## Ethyl glucoside

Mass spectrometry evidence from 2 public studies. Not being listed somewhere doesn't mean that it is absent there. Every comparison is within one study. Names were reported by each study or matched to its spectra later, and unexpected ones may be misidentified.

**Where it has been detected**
  cultured cells (Beauveria bassiana) — 1 study
  larva (Duponchelia fovealis) — 1 study
  larva (Duponchelia fovealis with Beauveria bassiana) — 1 study